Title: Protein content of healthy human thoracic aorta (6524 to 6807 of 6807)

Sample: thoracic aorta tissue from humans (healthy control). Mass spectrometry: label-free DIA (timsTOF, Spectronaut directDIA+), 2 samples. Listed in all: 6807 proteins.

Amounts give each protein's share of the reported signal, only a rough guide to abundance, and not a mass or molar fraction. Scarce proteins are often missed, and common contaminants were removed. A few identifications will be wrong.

ADAMTS7 (A disintegrin and metalloproteinase with thrombospondin motifs 7): 1.4 ppm; LSM14A (Protein LSM14 homolog A): 1.4 ppm; INHBC (Inhibin beta C chain): 1.4 ppm; TSC22D1 (TSC22 domain family protein 1): 1.4 ppm; GPR176 (G-protein coupled receptor 176): 1.4 ppm; CD6 (T-cell differentiation antigen CD6): 1.4 ppm; CDA (Cytidine deaminase): 1.4 ppm; PANX1 (Pannexin-1): 1.4 ppm; PDK4 ([Pyruvate dehydrogenase (acetyl-transferring)] kinase isozyme 4, mitochondrial): 1.4 ppm; CR1 (Complement receptor type 1): 1.4 ppm; LYAR (Cell growth-regulating nucleolar protein): 1.4 ppm; OGFOD1 (Prolyl 3-hydroxylase OGFOD1): 1.4 ppm; PIBF1 (Progesterone-induced-blocking factor 1): 1.4 ppm; A0A1W2PRB8 (Cofactor required for Sp1 transcriptional activation subunit 6): 1.4 ppm; BYSL (Bystin): 1.4 ppm; MEF2D (Myocyte-specific enhancer factor 2D): 1.4 ppm; STARD3 (StAR-related lipid transfer protein 3): 1.4 ppm; CHST15 (Carbohydrate sulfotransferase 15): 1.4 ppm.
PPP1R10 (Serine/threonine-protein phosphatase 1 regulatory subunit 10): 1.4 ppm; AP4S1 (AP-4 complex subunit sigma-1): 1.4 ppm; STX10 (Syntaxin-10): 1.4 ppm; TMPPE (Transmembrane protein with metallophosphoesterase domain): 1.4 ppm; GCFC2 (Intron Large complex component GCFC2): 1.4 ppm; FBXO4 (F-box only protein 4): 1.4 ppm; RNASE2 (Non-secretory ribonuclease): 1.4 ppm; RPS6KB1 (Ribosomal protein S6 kinase beta-1): 1.4 ppm; RIMS3 (Regulating synaptic membrane exocytosis protein 3): 1.4 ppm; MAVS (Mitochondrial antiviral-signaling protein): 1.4 ppm; CD28 (T-cell-specific surface glycoprotein CD28): 1.4 ppm; POMT1 (Protein O-mannosyl-transferase 1): 1.4 ppm; DHX8 (ATP-dependent RNA helicase DHX8): 1.4 ppm; GTF2H1 (General transcription factor IIH subunit 1): 1.4 ppm; IL37 (Interleukin-37): 1.3 ppm; TDRKH (Tudor and KH domain-containing protein): 1.3 ppm; USHBP1 (Harmonin-binding protein USHBP1): 1.3 ppm; DOK3 (Docking protein 3): 1.3 ppm.
ATP6V1C2 (V-type proton ATPase subunit C 2): 1.3 ppm; SCGB2A1 (Mammaglobin-B): 1.3 ppm; ZNRD2 (Protein ZNRD2): 1.3 ppm; UBL4A (Ubiquitin-like protein 4A): 1.3 ppm; USF1 (Upstream stimulatory factor 1): 1.3 ppm; KAT8 (Histone acetyltransferase KAT8): 1.3 ppm; PEX12 (Peroxisome assembly protein 12): 1.3 ppm; INTS11 (Integrator complex subunit 11): 1.3 ppm; MTFMT (Methionyl-tRNA formyltransferase, mitochondrial): 1.3 ppm; NAB2 (NGFI-A-binding protein 2): 1.3 ppm; APBB1 (Amyloid beta precursor protein binding family B member 1): 1.3 ppm; DIPK1A (Divergent protein kinase domain 1A): 1.3 ppm; PLEKHG2 (Pleckstrin homology domain-containing family G member 2): 1.3 ppm; REG3A (Regenerating islet-derived protein 3-alpha): 1.3 ppm; RERG (Ras-related and estrogen-regulated growth inhibitor): 1.3 ppm; SPIRE1 (Protein spire homolog 1): 1.3 ppm; DCHS1 (Protocadherin-16): 1.3 ppm; SYN1 (Synapsin-1): 1.3 ppm.
CLCN6 (H(+)/Cl(-) exchange transporter 6): 1.3 ppm; VPS28 (Vacuolar protein sorting-associated protein 28 homolog): 1.3 ppm; NKRF (NFKB repressing factor): 1.3 ppm; SYN2 (Synapsin-2): 1.3 ppm; CHIT1 (Chitotriosidase-1): 1.3 ppm; GMIP (GEM-interacting protein): 1.3 ppm; MINDY2 (Ubiquitin carboxyl-terminal hydrolase MINDY-2): 1.3 ppm; TRMT61A (tRNA (adenine(58)-N(1))-methyltransferase catalytic subunit TRMT61A): 1.3 ppm; SYAP1 (Synapse-associated protein 1): 1.3 ppm; PDCD1LG2 (Programmed cell death 1 ligand 2): 1.3 ppm; RCBTB1 (RCC1 and BTB domain-containing protein 1): 1.3 ppm; UCP1 (Mitochondrial brown fat uncoupling protein 1): 1.2 ppm; NEFL (Neurofilament light polypeptide): 1.2 ppm; IPO11 (Importin-11): 1.2 ppm; SH3PXD2A (SH3 and PX domain-containing protein 2A): 1.2 ppm; MAP6 (Microtubule-associated protein 6): 1.2 ppm; RINT1 (RAD50-interacting protein 1): 1.2 ppm; ICOSLG (ICOS ligand): 1.2 ppm.
MRPL32 (Large ribosomal subunit protein bL32m): 1.2 ppm; KBTBD4 (Kelch repeat and BTB domain-containing protein 4): 1.2 ppm; ANKRD17 (Ankyrin repeat domain-containing protein 17): 1.2 ppm; KIDINS220 (Kinase D interacting substrate 220): 1.2 ppm; KPNA5 (Importin subunit alpha): 1.2 ppm; ZG16B (Pancreatic adenocarcinoma up-regulated factor): 1.2 ppm; PRDM16 (Histone-lysine N-methyltransferase PRDM16): 1.2 ppm; UBR1 (E3 ubiquitin-protein ligase UBR1): 1.2 ppm; NBEA (Neurobeachin): 1.2 ppm; MDN1 (Midasin): 1.2 ppm; SNX13 (Sorting nexin-13): 1.2 ppm; AIF1L (Allograft inflammatory factor 1-like): 1.2 ppm; NSA2 (Ribosome biogenesis protein NSA2 homolog): 1.2 ppm; ACTR5 (Actin-related protein 5): 1.2 ppm; KIAA1191 (Putative monooxygenase p33MONOX): 1.2 ppm; ERCC2 (General transcription and DNA repair factor IIH helicase subunit XPD): 1.2 ppm; GPSM1 (G protein signaling modulator 1): 1.2 ppm; MEF2A (Myocyte-specific enhancer factor 2A): 1.2 ppm.
CRACD (Capping protein-inhibiting regulator of actin dynamics): 1.2 ppm; KLK5 (Kallikrein-5): 1.2 ppm; RNASE7 (Ribonuclease 7): 1.2 ppm; NAT8L (N-acetylaspartate synthetase): 1.2 ppm; WDR73 (Integrator complex assembly factor WDR73): 1.2 ppm; POLDIP3 (Polymerase delta-interacting protein 3): 1.2 ppm; CEP250 (Centrosome-associated protein CEP250): 1.2 ppm; EVI5 (Ecotropic viral integration site 5): 1.2 ppm; TOR2A (Torsin-2A): 1.2 ppm; PPP1R3B (Protein phosphatase 1 regulatory subunit 3B): 1.1 ppm; SFN (14-3-3 protein sigma): 1.1 ppm; ST7 (Suppressor of tumorigenicity 7 protein): 1.1 ppm; SAP30 (Histone deacetylase complex subunit SAP30): 1.1 ppm; COQ10B (Coenzyme Q-binding protein COQ10 homolog B, mitochondrial): 1.1 ppm; URI1 (Unconventional prefoldin RPB5 interactor 1): 1.1 ppm; CASP8 (Caspase-8): 1.1 ppm; FERRY3 (Ferry endosomal RAB5 effector complex subunit 3): 1.1 ppm; UBE2G1 (Ubiquitin-conjugating enzyme E2 G1): 1.1 ppm.
DENND6A (Protein DENND6A): 1.1 ppm; MDM1 (Nuclear protein MDM1): 1.1 ppm; KHK (Ketohexokinase): 1.1 ppm; SLC35A1 (CMP-sialic acid transporter): 1.1 ppm; DHX32 (Putative pre-mRNA-splicing factor ATP-dependent RNA helicase DHX32): 1.1 ppm; APCDD1L (Protein APCDD1-like): 1.1 ppm; DNMT3A (DNA (cytosine-5)-methyltransferase 3A): 1.1 ppm; GFER (FAD-linked sulfhydryl oxidase ALR): 1.1 ppm; WDR54 (WD repeat-containing protein 54): 1.1 ppm; LPIN3 (Phosphatidate phosphatase LPIN3): 1.1 ppm; CEP170 (Centrosomal protein of 170 kDa): 1.1 ppm; MYH2 (Myosin-2): 1.1 ppm; XK (Endoplasmic reticulum membrane adapter protein XK): 1.1 ppm; LANCL3 (LanC-like protein 3): 1.1 ppm; NUFIP2 (FMR1-interacting protein NUFIP2): 1.1 ppm; MFSD8 (Major facilitator superfamily domain containing 8): 1.1 ppm; TRIP11 (Thyroid receptor-interacting protein 11): 1.1 ppm; FBXL22 (F-box and leucine rich repeat protein 22): 1.1 ppm.
PROM1 (Prominin-1): 1.1 ppm; TSKU (Tsukushi): 1.1 ppm; CNOT6L (CCR4-NOT transcription complex subunit 6-like): 1.1 ppm; PKP3 (Plakophilin-3): 1.1 ppm; PHYHIPL (Phytanoyl-CoA hydroxylase-interacting protein-like): 1.1 ppm; SPTBN2 (Spectrin beta chain): 1 ppm; FAM76A (Protein FAM76A): 1 ppm; MDFIC (MyoD family inhibitor domain-containing protein): 1 ppm; RCHY1 (RING finger and CHY zinc finger domain-containing protein 1): 1 ppm; UBE2Q1 (Ubiquitin-conjugating enzyme E2 Q1): 1 ppm; TTC39B (Tetratricopeptide repeat protein 39B): 1 ppm; MTRR (Methionine synthase reductase): 1 ppm; BRD1 (Bromodomain-containing protein 1): 1 ppm; MCM5 (DNA replication licensing factor MCM5): 1 ppm; TMEM59 (Transmembrane protein 59): 1 ppm; MRPL53 (Large ribosomal subunit protein mL53): 1 ppm; AK6 (Adenylate kinase isoenzyme 6): 1 ppm; FOXO3 (Forkhead box protein O3): 1 ppm.
SV2B (Synaptic vesicle glycoprotein 2B): 1 ppm; SIRT6 (NAD-dependent protein deacylase sirtuin-6): 1 ppm; PNKD (Probable thioesterase PNKD): 1 ppm; UBQLN4 (Ubiquilin-4): 1 ppm; CEP120 (Centrosomal protein of 120 kDa): 1 ppm; TAF5 (Transcription initiation factor TFIID subunit 5): 1 ppm; C9orf72 (Guanine nucleotide exchange factor C9orf72): 1 ppm; LSR (Lipolysis-stimulated lipoprotein receptor): 1 ppm; ZHX3 (Zinc fingers and homeoboxes protein 3): 1 ppm; PREX2 (Phosphatidylinositol 3,4,5-trisphosphate-dependent Rac exchanger 2 protein): 1 ppm; ANAPC2 (Anaphase-promoting complex subunit 2): 1 ppm; PLEKHO1 (Pleckstrin homology domain-containing family O member 1): 0.99 ppm; ST6GALNAC5 (Alpha-N-acetylgalactosaminide alpha-2,6-sialyltransferase 5): 0.99 ppm; DLG2 (Discs large MAGUK scaffold protein 2): 0.99 ppm; DOK2 (Docking protein 2): 0.99 ppm; NUDT2 (Bis(5'-nucleosyl)-tetraphosphatase [asymmetrical]): 0.99 ppm; SYNC (Syncoilin): 0.98 ppm; SOS2 (Son of sevenless homolog 2): 0.98 ppm.
MYL1 (Myosin light chain 1/3, skeletal muscle isoform): 0.97 ppm; SIRT3 (NAD-dependent protein deacetylase sirtuin-3, mitochondrial): 0.97 ppm; SACS (Sacsin): 0.97 ppm; BCCIP (BRCA2 and CDKN1A-interacting protein): 0.96 ppm; AMY2A/AMY1B/AMY1C/… (Pancreatic alpha-amylase): 0.96 ppm; ARHGEF26 (Rho guanine nucleotide exchange factor 26): 0.96 ppm; CEACAM8 (Cell adhesion molecule CEACAM8): 0.95 ppm; VSNL1 (Visinin-like protein 1): 0.95 ppm; UCKL1 (Uridine-cytidine kinase-like 1): 0.95 ppm; TRMT6 (tRNA (adenine(58)-N(1))-methyltransferase non-catalytic subunit TRM6): 0.94 ppm; CHM (Rab proteins geranylgeranyltransferase component A 1): 0.93 ppm; GAP43 (Neuromodulin): 0.93 ppm; GALNS (N-acetylgalactosamine-6-sulfatase): 0.92 ppm; LMBRD1 (Lysosomal cobalamin transport escort protein LMBD1): 0.92 ppm; PIK3CD (phosphatidylinositol-4,5-bisphosphate 3-kinase): 0.91 ppm; DNAJC1 (DnaJ homolog subfamily C member 1): 0.91 ppm; UXS1 (UDP-glucuronic acid decarboxylase 1): 0.9 ppm; TRPT1 (tRNA 2'-phosphotransferase 1): 0.9 ppm.
P3H4 (Endoplasmic reticulum protein SC65): 0.9 ppm; CYP2S1 (Cytochrome P450 2S1): 0.89 ppm; CD37 (Leukocyte antigen CD37): 0.89 ppm; CIDEC (Lipid transferase CIDEC): 0.89 ppm; CIBAR1 (CBY1-interacting BAR domain-containing protein 1): 0.89 ppm; MGME1 (Mitochondrial genome maintenance exonuclease 1): 0.88 ppm; C1GALT1 (Glycoprotein-N-acetylgalactosamine 3-beta-galactosyltransferase 1): 0.88 ppm; CD33 (Myeloid cell surface antigen CD33): 0.88 ppm; BCL2 (Apoptosis regulator Bcl-2): 0.87 ppm; BDNF (Neurotrophic factor BDNF precursor form): 0.85 ppm; SHKBP1 (SH3KBP1-binding protein 1): 0.83 ppm; SMPD2 (Sphingomyelin phosphodiesterase 2): 0.83 ppm; TCEA3 (Transcription elongation factor A protein 3): 0.83 ppm; SETD9 (SET domain-containing protein 9): 0.82 ppm; OLFML2B (Olfactomedin-like protein 2B): 0.82 ppm; ATP8B1 (Phospholipid-transporting ATPase IC): 0.82 ppm; TERF2 (Telomeric repeat-binding factor 2): 0.82 ppm; CLEC1B (C-type lectin domain family 1 member B): 0.81 ppm.
OSCP1 (Protein OSCP1): 0.81 ppm; COPS8 (COP9 signalosome complex subunit 8): 0.79 ppm; HLCS (Biotin--protein ligase): 0.79 ppm; PSAPL1 (Proactivator polypeptide-like 1): 0.78 ppm; NUCB2 (Nucleobindin-2): 0.78 ppm; MIDEAS (Mitotic deacetylase-associated SANT domain protein): 0.78 ppm; MICU3 (Calcium uptake protein 3, mitochondrial): 0.77 ppm; SLC17A7 (Vesicular glutamate transporter 1): 0.77 ppm; RIT1 (GTP-binding protein Rit1): 0.76 ppm; DGKQ (Diacylglycerol kinase theta): 0.76 ppm; RNGTT (mRNA-capping enzyme): 0.75 ppm; SLC4A7 (Sodium bicarbonate cotransporter 3): 0.74 ppm; IGSF6 (Immunoglobulin superfamily member 6): 0.74 ppm; PLCE1 (Phosphoinositide phospholipase C): 0.74 ppm; CFDP1 (Craniofacial development protein 1): 0.74 ppm; NCOR1 (Nuclear receptor corepressor 1): 0.73 ppm; CFAP418 (Cilia- and flagella-associated protein 418): 0.73 ppm; MSLN (Mesothelin): 0.73 ppm.
TCTN3 (Tectonic-3): 0.72 ppm; EP400 (E1A-binding protein p400): 0.72 ppm; MILR1 (Allergin-1): 0.71 ppm; DCAF5 (DDB1- and CUL4-associated factor 5): 0.7 ppm; CEP135 (Centrosomal protein of 135 kDa): 0.69 ppm; SMPD3 (Sphingomyelin phosphodiesterase 3): 0.69 ppm; STX16 (Syntaxin-16): 0.68 ppm; TNNT3 (Troponin T, fast skeletal muscle): 0.66 ppm; KLHL20 (Kelch-like protein 20): 0.66 ppm; AAGAB (Alpha- and gamma-adaptin-binding protein p34): 0.65 ppm; ERCC4 (DNA repair endonuclease XPF): 0.65 ppm; GNL2 (Nucleolar GTP-binding protein 2): 0.64 ppm; RRP15 (RRP15-like protein): 0.64 ppm; ABCB1 (ATP-dependent translocase ABCB1): 0.64 ppm; TRIM27 (Zinc finger protein RFP): 0.64 ppm; SHARPIN (Sharpin): 0.64 ppm; NDE1 (NudE neurodevelopment protein 1): 0.64 ppm; PNMA8B (Paraneoplastic antigen-like protein 8B): 0.62 ppm.
PLXNC1 (Plexin-C1): 0.61 ppm; NMRK1 (Nicotinamide riboside kinase 1): 0.61 ppm; TMCO4 (Transmembrane and coiled-coil domain-containing protein 4): 0.6 ppm; ALOX15B (Polyunsaturated fatty acid lipoxygenase ALOX15B): 0.59 ppm; LARP6 (La-related protein 6): 0.59 ppm; PI4KB (Phosphatidylinositol 4-kinase beta): 0.58 ppm; RREB1 (Ras-responsive element-binding protein 1): 0.57 ppm; MYH13 (Myosin-13): 0.57 ppm; SRL (Sarcalumenin): 0.55 ppm; AZI2 (5-azacytidine-induced protein 2): 0.54 ppm; ADCY2 (Adenylate cyclase type 2): 0.54 ppm; CLEC16A (Protein CLEC16A): 0.53 ppm; XPA (DNA repair protein complementing XP-A cells): 0.52 ppm; PGR (Progesterone receptor): 0.52 ppm; UTP14A (U3 small nucleolar RNA-associated protein 14 homolog A): 0.51 ppm; NTF3 (Neurotrophin-3): 0.5 ppm; MYO5B (Unconventional myosin-Vb): 0.5 ppm; TPRKB (EKC/KEOPS complex subunit TPRKB): 0.49 ppm.
KTI12 (Protein KTI12 homolog): 0.49 ppm; WDR24 (GATOR2 complex protein WDR24): 0.48 ppm; TFPI (Tissue factor pathway inhibitor): 0.48 ppm; INTS14 (Integrator complex subunit 14): 0.47 ppm; PIK3R2 (Phosphoinositide-3-kinase regulatory subunit 2): 0.47 ppm; TBC1D2 (TBC1 domain family member 2A): 0.46 ppm; USP35 (Ubiquitin carboxyl-terminal hydrolase 35): 0.45 ppm; DYNC2H1 (Cytoplasmic dynein 2 heavy chain 1): 0.43 ppm; LY6D (Lymphocyte antigen 6D): 0.43 ppm; COIL (Coilin): 0.42 ppm; MTMR11 (Myotubularin-related protein 11): 0.41 ppm; PCGF2 (Polycomb group RING finger protein 2): 0.41 ppm; IVL (Involucrin): 0.41 ppm; MADD (MAP kinase-activating death domain protein): 0.41 ppm; ECD (Protein ecdysoneless homolog): 0.39 ppm; MAPK8 (Mitogen-activated protein kinase 8): 0.37 ppm; ROBO2 (Roundabout guidance receptor 2): 0.36 ppm; S100P (Protein S100-P): 0.35 ppm.
NLGN1 (Neuroligin-1): 0.34 ppm; NPR3 (Atrial natriuretic peptide receptor 3): 0.33 ppm; PADI2 (Protein-arginine deiminase type-2): 0.32 ppm; MBLAC1 (Metallo-beta-lactamase domain-containing protein 1): 0.32 ppm; FRAS1 (Extracellular matrix organizing protein FRAS1): 0.3 ppm; MT1F (Metallothionein-1F): 0.3 ppm; COL27A1 (Collagen alpha-1(XXVII) chain): 0.28 ppm; MAP4K2 (Mitogen-activated protein kinase kinase kinase kinase 2): 0.19 ppm; EIF1AD (Probable RNA-binding protein EIF1AD): 0.19 ppm; SRCAP (Helicase SRCAP): 0.17 ppm; TUSC2 (Tumor suppressor candidate 2): 0.16 ppm; NAA80 (N-alpha-acetyltransferase 80): 0.14 ppm; CASTOR2 (Cytosolic arginine sensor for mTORC1 subunit 2): 0.12 ppm; GCAT (2-amino-3-ketobutyrate coenzyme A ligase, mitochondrial): 0.076 ppm.